== Triticum aestivum Taxi-IV Xylanase inhibitor TAXI-IV ==

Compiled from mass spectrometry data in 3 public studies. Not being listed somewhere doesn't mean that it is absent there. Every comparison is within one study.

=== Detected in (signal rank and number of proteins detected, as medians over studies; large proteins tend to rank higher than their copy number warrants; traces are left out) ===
  wheat flour	no. 460 of 1900 (1 study)
  sourdough bread (microbial community with Triticum aestivum)	no. 520 of 1800 (1 study)
  sourdough (microbial community with Triticum aestivum)	no. 730 of 2500 (1 study)
  yeast bread (Triticum aestivum with Saccharomyces cerevisiae)	no. 610 of 1400 (1 study)
  leaf	no. 1800 of 4100 (1 study)
  root	no. 3000 of 6100 (1 study)